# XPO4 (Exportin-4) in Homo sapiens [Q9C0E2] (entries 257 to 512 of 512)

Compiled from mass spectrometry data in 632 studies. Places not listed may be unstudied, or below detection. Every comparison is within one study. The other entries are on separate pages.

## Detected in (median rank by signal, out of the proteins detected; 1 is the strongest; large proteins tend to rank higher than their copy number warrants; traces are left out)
• cancer cell lines [#3300 of 6900 (2 studies, 2800 to 3700)]
• mobilized peripheral blood CD34+ cells [#3600 of 8300 (1 study)]
• HMC3 cells [#3600 of 8100 (2 studies, 3100 to 4000)]
• 143B cells [#2700 of 4500 (1 study)]
• PSN1 cells [#3700 of 8900 (1 study)]
• T2 cells [#2700 of 4700 (1 study)]
• OCI-AML3 cells [#2600 of 4300 (3 studies, 2400 to 3000)]
• HFFF-TERT fibroblasts (Homo sapiens with human cytomegalovirus) [#3400 of 7300 (1 study)]
• SW620 cells [#3300 of 6800 (3 studies, 2200 to 3700)]
• induced neurons [#3500 of 7600 (3 studies, 3100 to 3600)]
• A549-ACE2 cells (Homo sapiens with Severe acute respiratory syndrome coronavirus 2) [#3200 of 6300 (1 study)]
• H441 cells [#3600 of 7700 (2 studies, 3500 to 3600)]
• MAST109 cells [#3800 of 8700 (1 study)]
• iPSC-derived astrocytes [#3400 of 6900 (2 studies, 3100 to 3700)]
• adrenal gland [#3400 of 6900 (2 studies, 2700 to 4100)]
• HepG2 cells [#3400 of 7200 (15 studies, middle half 3000 to 4000)]
• brain endothelial cells [#3800 of 8500 (1 study)]
• prostate cancer organoids [#3400 of 7100 (1 study)]
• CD4+ T cells [#3600 of 7700 (2 studies, 3000 to 4100)]
• NCI-H1975 cells [#3600 of 7900 (1 study)]
• OV231 cells [#3500 of 7200 (1 study)]
• monocyte-derived macrophages [#3100 of 5800 (2 studies, 2800 to 3400)]
• SaOS-2 cells [#3400 of 7000 (1 study)]
• ChiPS4 cells [#2500 of 3900 (1 study)]
• vertebra bone marrow [#3000 of 5400 (1 study)]
• iPSC-derived macrophages [#3500 of 7200 (2 studies, 3300 to 3700)]
• MOLT-4 cells [#3100 of 5600 (2 studies)]
• pleura [#3100 of 5500 (1 study)]
• NCI-H660 cells [#4000 of 9500 (1 study)]
• medulloblastoma [#3600 of 7700 (2 studies, 3100 to 4100)]
• blastocyst [#3100 of 5800 (1 study)]
• KM12 cells [#3400 of 6700 (1 study)]
• heart left ventricle [#3400 of 6800 (2 studies)]
• Hs 578T cells [#3100 of 5500 (1 study)]
• SK-MEL-2 cells [#3300 of 6600 (1 study)]
• bone marrow stromal stem cells [#2500 of 3700 (1 study)]
• white matter [#3400 of 6900 (1 study)]
• mammary epithelial and breast cancer cell lines [#2700 of 4300 (1 study)]
• pancreatic cancer cells [#3500 of 7000 (2 studies, 3400 to 3600)]
• Ewing sarcoma cells [#3600 of 7300 (1 study)]
• cancer-associated fibroblasts [#3400 of 6700 (2 studies, 2500 to 4400)]
• IMR-90 cells [#3600 of 7500 (1 study)]
• fibroblasts [#3500 of 7000 (4 studies, 3000 to 3900)]
• BT40 cells [#2900 of 4600 (1 study)]
• aortic smooth muscle cells [#3100 of 5300 (1 study)]
• Kasumi-1 cells [#3000 of 5000 (2 studies, 2700 to 3300)]
• interventricular septum [#3100 of 5400 (1 study)]
• limbal epithelial stem cells [#2700 of 4100 (1 study)]
• SK-OV-3 cells [#2900 of 4900 (1 study)]
• ES-2 cells [#2900 of 4800 (1 study)]
• differentiated neural progenitor cells [#3300 of 5900 (1 study)]
• dermal fibroblasts [#3300 of 6100 (4 studies, 2000 to 4400)]
• MDA-MB-468 cells [#3500 of 6700 (3 studies, 1200 to 3800)]
• enteroids [#3400 of 6300 (1 study)]
• nasal mucosa [#2700 of 4000 (1 study)]
• A549-ACE2 cells [#3400 of 6300 (1 study)]
• mesangial cells [#3500 of 6800 (1 study)]
• U2OS cells [#3700 of 7400 (7 studies, 780 to 4900)]
• exocrine pancreas parenchyma [#3300 of 5900 (1 study)]
• coronary artery endothelial cells [#3000 of 4800 (1 study)]
• hepatocytes [#2700 of 4100 (1 study)]
• liver endothelial cells [#4000 of 8400 (1 study)]
• HEK293T cells (Homo sapiens with Severe acute respiratory syndrome coronavirus 2) [#3100 of 5200 (1 study)]
• blood platelets [#2800 of 4100 (1 study)]
• monocyte-derived mature dendritic cells [#2700 of 3800 (1 study)]
• gastric cancer cell lines [#3800 of 7500 (1 study)]
• germinal vesicle oocytes [#3400 of 6000 (1 study)]
• cardiac endothelial cells [#4000 of 8400 (1 study)]
• MFM223 and MDA-MB-231 cells [#3600 of 6900 (1 study)]
• subcutaneous adipose tissue [#2700 of 3900 (1 study)]
• OKF6/TERT1 cells [#2800 of 4100 (1 study)]
• RC-K8 cells [#3900 of 7800 (1 study)]
• IGROV1 cells [#3200 of 5200 (1 study)]
• aortic endothelial cells [#4100 of 8600 (1 study)]
• glioblastoma cells [#3700 of 7200 (3 studies, 3300 to 4000)]
• LM3 cells [#3200 of 5300 (1 study)]
• kidney endothelial cells [#4100 of 8500 (1 study)]
• SH-SY5Y cells [#3800 of 7500 (11 studies, middle half 3300 to 4200)]
• CD34+ hematopoietic stem/progenitor cells [#3700 of 7000 (1 study)]
• prostate cancer cells [#4000 of 8400 (2 studies, 3500 to 4600)]
• intestinal epithelial cell monolayers [#3300 of 5500 (1 study)]
• EA.hy926 cells [#3900 of 7900 (2 studies, 3500 to 4400)]
• HaCaT cells (Homo sapiens with Human alphaherpesvirus 1) [#3400 of 5800 (1 study)]
• intestinal organoid monolayers (Homo sapiens with microbial community) [#3500 of 6300 (1 study)]
• skull bone marrow [#2900 of 4300 (1 study)]
• lung tumor [#3700 of 6800 (2 studies, 3100 to 4300)]
• cultured adipocytes [#3400 of 6000 (1 study)]
• LNCaP cells [#3500 of 6300 (5 studies, 2000 to 4100)]
• telencephalic organoids [#3400 of 5900 (1 study)]
• bronchial epithelial cells (Homo sapiens with Severe acute respiratory syndrome coronavirus 2) [#3300 of 5400 (1 study)]
• lung endothelial cells [#4100 of 8500 (1 study)]
• kidney tubulointerstitium [#3700 of 6800 (1 study)]
• HLE-B3 cells [#3000 of 4600 (1 study)]
• NCI-H2030 cells [#3500 of 6200 (1 study)]
• diffuse intrinsic pontine glioma cells [#2900 of 4100 (1 study)]
• VCaP cells [#3800 of 7100 (1 study)]
• ovarian tumor [#4000 of 8100 (2 studies, 3700 to 4300)]
• bronchial epithelial cells [#3300 of 5500 (1 study)]
• brain microvascular endothelial cells [#3200 of 5100 (4 studies, 2700 to 3700)]
• A549 cells (Homo sapiens with Influenza A virus) [#4200 of 8600 (3 studies, 3600 to 5000)]
• A549 cells (Homo sapiens with Human adenovirus C serotype 5) [#3400 of 5600 (1 study)]
• pancreatic islets [#3500 of 5800 (2 studies, 2500 to 4400)]
• MelJuSo cells [#3700 of 6700 (1 study)]
• A549 cells [#3900 of 7300 (15 studies, middle half 2900 to 4300)]
• colon cancer cells [#3600 of 6100 (1 study)]
• pericytes [#3700 of 6500 (1 study)]
• medulloblastoma tumor [#4200 of 8300 (1 study)]
• bladder cancer cell lines [#3200 of 4900 (1 study)]
• hepatic stellate cells [#3700 of 6400 (1 study)]
• tumor pericytes [#3400 of 5600 (1 study)]
• NCI-H23 cells [#3600 of 6100 (2 studies, 2400 to 4800)]
• bronchial epithelial cells (Homo sapiens with Severe acute respiratory syndrome-related coronavirus) [#3400 of 5400 (1 study)]
• exocrine pancreas [#3500 of 5800 (2 studies, 2300 to 4700)]
• skin tumor [#3700 of 6500 (1 study)]
• blood outgrowth endothelial cells [#4200 of 8300 (1 study)]
• U251 cells [#3400 of 5400 (1 study)]
• N/TERT keratinocytes [#3200 of 4700 (1 study)]
• colorectal adenoma [#3400 of 5200 (2 studies, 3100 to 3600)]
• SK-N-BE(2)-C cells [#3200 of 4700 (1 study)]
• A431 cells [#4200 of 8000 (2 studies, 3900 to 4500)]
• T-ALL cells [#4100 of 7500 (1 study)]
• HUVEC-CS cells [#3600 of 5900 (1 study)]
• neutrophils [#3300 of 5000 (1 study)]
• bone marrow plasma cells [#3700 of 5900 (1 study)]
• myotubes [#3300 of 4800 (1 study)]
• CD4+CCR6+ T cells [#3400 of 5000 (1 study)]
• AGS cells [#3500 of 5300 (3 studies, 3300 to 3700)]
• liver [#3600 of 5600 (4 studies, 400 to 4400)]
• pelvis bone marrow [#3500 of 5500 (1 study)]
• head and neck squamous cell carcinoma tumor [#4600 of 9200 (1 study)]
• Ishikawa cells [#4000 of 6800 (1 study)]
• pericytes (Homo sapiens with Human immunodeficiency virus 1 with Severe acute respiratory syndrome coronavirus 2) [#3900 of 6500 (1 study)]
• brain [#3800 of 6300 (1 study)]
• Caco-2 cells (Homo sapiens with Severe acute respiratory syndrome coronavirus 2) [#3500 of 5200 (1 study)]
• gingival fibroblasts (Homo sapiens with Human alphaherpesvirus 1) [#3500 of 5200 (1 study)]
• T-REx-293 cells [#4600 of 8900 (1 study)]
• cortical organoids [#3800 of 6100 (1 study)]
• KYSE-270 cells [#4400 of 8300 (1 study)]
• DKFZ-BT40 cells [#3600 of 5600 (1 study)]
• JHOC-5 cells [#4000 of 6900 (2 studies, 3400 to 4600)]
• OVCAR-3 cells [#4500 of 8700 (2 studies, 4500 to 4600)]
• primary hepatocytes [#3600 of 5400 (2 studies, 3200 to 4000)]
• HFF-1 cells [#4200 of 7200 (2 studies, 3700 to 4800)]
• SW1990 cells [#4200 of 7000 (1 study)]
• tumor [#3900 of 6200 (1 study)]
• U-87 MG cells [#4300 of 7400 (1 study)]
• myocardium [#3900 of 6000 (1 study)]
• GAMG cells [#4300 of 7400 (1 study)]
• pericytes (Homo sapiens with Severe acute respiratory syndrome coronavirus 2) [#4100 of 6500 (1 study)]
• jejunal enteroids [#4100 of 6700 (1 study)]
• NCI-H292 cells [#3900 of 6000 (1 study)]
• Huh1 cells [#3900 of 5900 (2 studies, 2300 to 5600)]
• peripheral blood leukemia cells [#3900 of 5700 (2 studies)]
• 22Rv1 cells [#4100 of 6300 (4 studies, 2300 to 4600)]
• RCC4 cells [#4100 of 6300 (1 study)]
• liver spheroids [#4000 of 5900 (1 study)]
• CD8+ CAR-T cells [#4200 of 6400 (1 study)]
• iPSC-derived endothelial cells [#4400 of 6700 (1 study)]
• microglia [#4600 of 7200 (1 study)]
• fibroblasts (Homo sapiens with Human betaherpesvirus 5) [#4500 of 6900 (1 study)]
• TT cells [#5000 of 8100 (1 study)]
• kidney [#4400 of 6400 (1 study)]
• COR-L24 cells [#5400 of 8500 (1 study)]
• SU.86.86 cells [#5200 of 7900 (1 study)]
• iPSC-derived dopaminergic neurons [#5700 of 8800 (1 study)]

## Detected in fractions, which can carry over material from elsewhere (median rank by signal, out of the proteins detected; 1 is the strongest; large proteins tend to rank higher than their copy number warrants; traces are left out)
• SHEP21N cells, membranes [#410 of 3200 (1 study)]
• P493-6 cells, membranes [#520 of 2700 (1 study)]
• DiFi cells, extracellular nanoparticles [#390 of 1300 (1 study)]
• Huh7 cells, cytoplasm [#1100 of 5700 (1 study)]
• fibroblasts, cytosol (Homo sapiens with Murine respirovirus) [#1300 of 5900 (1 study)]
• fibroblasts, cytosol [#1400 of 6100 (1 study)]
• PC-3 cells, membranes [#1400 of 4600 (1 study)]

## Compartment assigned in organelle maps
• cytosol [U2OS cells, SGBS adipocytes, iNeurons, iPSC-CMs, A549 cells]

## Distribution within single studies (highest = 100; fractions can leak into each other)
• BT-20 cells 100, CAL-51 cells 80, HCC38 cells 73, HCC1143 cells 65, down to MDA-MB-157 cells 43
• HCC2157 cells 100, BT-549 cells 76, HCC1599 cells 63, MDA-MB-231 cells 62, down to SUM185PE cells 40
• MOLM-13 cells 100, HL-60 cells 98, PL-21 cells 89, HEL92.1.7 cells 80, down to Kasumi-1 cells 25
• HCT116 cells 100, RPE1 cells 93, HEK293T cells 66, U2OS cells 48
• Panc 10.05 cells 100, MIA PaCa-2 cells 27, AsPC-1 cells 22, PANC-1 cells 21, down to SW1990 cells 10
• NCI-H1975 cells culture medium 100, NCI-H23 cells culture medium 86, NCI-H1437 cells culture medium 41
• fractions of neural stem cells: cytosol 100, whole 86, nucleus 33
• fractions of HEK293T cells: whole 100, microsomes 66, REEP5-positive ER membrane vesicles 42
• fractions of HEK293T cells: whole 100, microsomes 63, SEC61b-positive ER membrane vesicles 31

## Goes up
• BRAF-inhibitor-resistant human A375R melanoma cells selected with PLX4032 | CR-1-31-B (10 nM, 36 h) vs DMSO | 1.6-fold (n=4)
• human BT-549 breast cancer cells vs human MCF-10A breast epithelial cells | BT-549 triple-negative breast cancer cells vs non-tumorigenic MCF-10A cells | 2-fold (n=9)
• human Calu-3 cells | SARS-CoV-2 infection (24 h) vs mock | 1.3-fold (n=3)
• colon tissue from colorectal cancer patients | colorectal cancer tumor vs adjacent normal tissue | 1.8-fold (n=45)
• human HT-1080 cells | PSTK knockout vs wild type | 1.5-fold (n=5)
• human HT-1080 cells | PSTK knockout vs wild type, both treated with BSO | 1.6-fold (n=5)
• human induced pluripotent stem cells 201B7 vs human dermal fibroblasts HDF1388 in culture | iPSC 201B7 vs parental dermal fibroblasts | 2.3-fold (n=3)
• human iPSC-derived cardiomyocytes | day 60 vs day 5 of maturation, cTnC D65A mutant | 5.2-fold (n=3)
• human K029A melanoma cells | chronic BRAF-inhibitor resistant vs parental, both DMSO-treated | 1.5-fold (n=3)
• liver tissue from patients with hepatocellular carcinoma | hepatocellular carcinoma tumor vs adjacent non-tumor tissue | 2-fold (n=124)
• human OE33 oesophageal adenocarcinoma cells | radioresistant OE33R vs parental radiosensitive OE33P | 3.7-fold (n=4)
• human PC3 prostate cancer cells vs human RWPE-1 benign prostate epithelial cells | PC3 prostate cancer cells vs benign RWPE-1 cells, both in MEM | 1.6-fold (n=3)
• laser-microdissected cells from formalin-fixed prostate tissue of a patient with signet ring cell carcinoma | signet ring carcinoma cells vs non-cancerous epithelial cells | 1.9-fold (n=3)
• orthotopic tumours from human LNCaP prostate cancer cells grown in the prostate of male nude mice | castration-resistant LNCaP-AI vs hormone-naive LNCaP tumours | 2.8-fold (n=3)
• culture supernatant of human THP-1 cells | TNF plus cycloheximide (24 h) vs before treatment | 1.9-fold (n=4)
• culture supernatant of human U937 cells | TNF plus Smac mimetic plus IDN-6556 (7 h) vs untreated | quantified only in necroptosis 7h (n=4)
• tissue-engineered human veins | reconditioning with whole blood vs decellularized | 1.6-fold (n=15)

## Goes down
• 10-week cortical organoids differentiated from human induced pluripotent stem cells vs human induced pluripotent stem cells (UCLiOO017-A-1 line) | cortical organoids (IDMA medium) vs undifferentiated iPSCs | 2.5-fold (n=3)
• 10-week cortical organoids differentiated from human induced pluripotent stem cells vs human induced pluripotent stem cells (UCLiOO017-A-1 line) | cortical organoids (BrainPhys medium) vs undifferentiated iPSCs | 10-fold (n=3)
• conditioned medium of human DiFi colorectal cancer cells | 3D bioreactor vs 2D plate culture, exomeres | quantified only in Exomere 2D (n=3)
• frontal cortex tissue homogenates from human donors | Alzheimer's disease (Braak 4-6) vs non-demented controls (Braak 0-3) | 1.5-fold (n=30)
• human HCT116 colon cancer cells | 40 µM berberine vs DMSO control | 2.3-fold (n=3, technical repeats)
• human HEK293T cells | chronic heat stress 39 °C for 4 days vs 37 °C, wild type | 1.5-fold (n=3)
• human HEK293T cells | NDUFA8 knockout vs wild type | 1.5-fold (n=3)
• human HEK293T cells | TIMMDC1 knockout vs wild type | 1.6-fold (n=3)
• human HT-1080 fibrosarcoma cells | miR-940 overexpression vs control pre-miR transfection | 1.9-fold (n=4)
• induced hepatocytes differentiated from human iPSCs in culture vs human induced pluripotent stem cells | induced hepatocytes vs iPSCs, both control | 1.9-fold (n=5)
• H9 human embryonic stem cells differentiating into induced neurons by NGN2 induction | day 2 vs day 0 of neuronal differentiation | 1.3-fold (n=2)
• H9 human embryonic stem cells differentiating into induced neurons by NGN2 induction | day 8 vs day 0 of neuronal differentiation | 1.4-fold (n=2)
• H9 human embryonic stem cells differentiating into induced neurons by NGN2 induction | day 10 vs day 0 of neuronal differentiation | 1.4-fold (n=2)
• H9 human embryonic stem cells differentiating into induced neurons by NGN2 induction | day 12 vs day 0 of neuronal differentiation | 1.7-fold (n=2)
• human iPSC-derived cells carrying doxycycline-inducible NGN2, cultured feeder-free | day 7 of neuronal induction vs undifferentiated iPSCs | 1.9-fold (n=3)
• human iPSC-derived cells carrying doxycycline-inducible NGN2, cultured feeder-free | day 14 of neuronal induction vs undifferentiated iPSCs | 1.9-fold (n=3)
• human induced pluripotent stem cells differentiated into keratinocytes in culture | day 17 of differentiation vs day 0 | 1.8-fold (n=5)
• human KOLF2.1J iPSCs differentiated into neurons in culture | day 7 of neuronal differentiation vs undifferentiated iPSCs | 2.5-fold (n=5)
• human KOLF2.1J iPSCs differentiated into neurons in culture | day 10 of neuronal differentiation vs undifferentiated iPSCs | 2.7-fold (n=5)
• human KOLF2.1J iPSCs differentiated into neurons in culture | day 14 of neuronal differentiation vs undifferentiated iPSCs | 2.9-fold (n=5)
• human KOLF2.1J iPSCs differentiated into neurons in culture | day 21 of neuronal differentiation vs undifferentiated iPSCs | 3.5-fold (n=5)
• human KOLF2.1J iPSCs differentiated into neurons in culture | day 28 of neuronal differentiation vs undifferentiated iPSCs | 3.8-fold (n=5)
• human NGN3-inducible iPSC-derived neurons (NGN3m line) differentiated in culture | day 5 vs day 0 of doxycycline-induced NGN3 differentiation | 1.7-fold (n=3)
• human Ff-I01 iPSCs differentiated into hepatocyte-like cells in 2D culture | day 4 of differentiation vs day 0 iPSCs | 1.7-fold (n=2)
• human Ff-I01 iPSCs differentiated into hepatocyte-like cells in 2D culture | day 7 of differentiation vs day 0 iPSCs | 3.3-fold (n=3)
• human Ff-I01 iPSCs differentiated into hepatocyte-like cells in 2D culture | day 9 of differentiation vs day 0 iPSCs | 2.6-fold (n=3)
• human Ff-I01 iPSCs differentiated into hepatocyte-like cells in 2D culture | day 11 of differentiation vs day 0 iPSCs | 3-fold (n=3); this study has 3 more such comparisons
• human LUHMES cells differentiated towards neurons in culture | day 15 of differentiation vs day 0, wild type | 2.1-fold (n=3)
• human ReNcell neural stem cells differentiated into neurons | day 18 vs day 0 of neuronal induction, 2D culture | 1.4-fold (n=2)
• in vitro stimulated primary human T cells | chronic vs acute stimulation at day 6 | 1.6-fold (n=3)

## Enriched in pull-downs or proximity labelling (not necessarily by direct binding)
• streptavidin pull-downs of biotinylated proteins from human A375 melanoma cells expressing miniTurbo-tagged SOX10 vs streptavidin pull-downs of biotinylated proteins from human A375 melanoma cells expressing nuclear-localized miniTurbo | N-terminal miniTurbo-SOX10 pull-down vs NLS-miniTurbo control | quantified only in mT-SOX10 (n=3)
• anti-FLAG pull-downs from human HaCaT keratinocytes expressing FLAG-tagged dengue virus envelope protein | E273T envelope pull-down vs control pull-down | quantified only in HaCaT E273T (n=3)
• Sec61b pull-downs from human HEK293 cells | wild-type Sec61b pull-down vs control pull-down | quantified only in Sec61b WT (n=2)
• Sec61b pull-downs from human HEK293 cells | wild-type Sec61b pull-down with ER stress-inducing drug vs control pull-down | quantified only in Sec61b WT + drug (n=2)
• anti-GFP pull-downs from human MCF-7 cells overexpressing GFP-tagged proteins vs anti-GFP pull-downs from human MCF-7 cells overexpressing GFP | GFP-TSPN6 pull-down vs GFP alone | quantified only in GFP-TSPN6 (n=4)
• anti-FLAG pull-downs from human MDA-MB-231 cells | Flag-UBL3 pull-down vs Flag empty vector | quantified only in Flag-UBL3 (n=3)
• anti-FLAG pull-downs from human MDA-MB-231 cells | Flag-UBL3 pull-down vs Flag-UBL3 C113/114A mutant pull-down | quantified only in Flag-UBL3 (n=3)

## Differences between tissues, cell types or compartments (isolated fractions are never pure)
• Homo sapiens | primary adipocytes vs stromal vascular fraction | 1.7-fold lower (n=7)
• Homo sapiens CD4+ T cells | nucleus vs cytosol, resting cells | 3.5-fold lower (n=3)
• Homo sapiens CD4+ T cells | membrane/organelle fraction vs cytosol, resting cells | 2.6-fold lower (n=3)
• conditioned medium of human DiFi colorectal cancer cells | supermeres vs extracellular vesicle pellet, 2D culture | quantified only in EV pellet 2D (n=3)
• conditioned medium of human DiFi colorectal cancer cells | exomeres vs extracellular vesicle pellet, 3D culture | quantified only in EV pellet 3D (n=3)
• conditioned medium of human DiFi colorectal cancer cells | supermeres vs extracellular vesicle pellet, 3D culture | quantified only in EV pellet 3D (n=3)
• human HEK293T cells expressing cleavable epitope-tagged REEP5 | microsomes vs cell lysate | 1.6-fold lower (n=3)
• human HEK293T cells expressing cleavable epitope-tagged SEC61b | microsomes vs cell lysate | 1.6-fold lower (n=3)
• Homo sapiens | HUVECs vs iPSCs | 2.4-fold lower (n=3)
• Homo sapiens | KURAMOCHI vs OVSAHO cells | 1.9-fold higher (n=6)
• Homo sapiens | KURAMOCHI vs NIHOVCAR3 cells | 2.5-fold higher (n=6)
• Homo sapiens | KURAMOCHI vs CAOV3 cells | quantified only in KURAMOCHI (n=6)
• human neural stem cells | nucleus vs whole cell input | 2.3-fold lower (n=4)
• human neural stem cells | nucleus vs cytosol | 2.9-fold lower (n=4)
• Homo sapiens | ductal organoids vs exocrine tissue | 4.3-fold lower (n=2)
• Homo sapiens | RKO cells vs iPSCs | 1.5-fold higher (n=3)

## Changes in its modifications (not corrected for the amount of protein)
• K130 acetylation (Q9C0E2): human HAP1 cells | MS-275 (3 µM, 24 h) vs untreated | 1.3-fold higher (n=3)
• S521 phosphorylation (Q9C0E2): human cardiac myocytes (HCM) in culture | 10% serum (10 min) vs untreated | 1.5-fold higher (n=4)
• S521 phosphorylation (Q9C0E2): human foreskin fibroblast HFF-1 cells | monkeypox virus infection (24 h) vs mock | 1.9-fold higher (n=5)
• S587 phosphorylation (Q9C0E2): human DLD-1 cells | 10% serum (10 min) vs untreated | 3.2-fold lower (n=4)